## PRMT5 (Protein arginine N-methyltransferase 5) in Felis catus [A0A5F5XGL8]

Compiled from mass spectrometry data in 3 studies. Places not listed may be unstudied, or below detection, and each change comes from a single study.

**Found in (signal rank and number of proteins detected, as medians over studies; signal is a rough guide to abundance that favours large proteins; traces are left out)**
* oocytes: #960 of 3200 (1 study)
* skeletal muscle: #1100 of 2100 (1 study)
* renal cortex: #1500 of 2600 (1 study)
* renal medulla: #1700 of 2400 (1 study)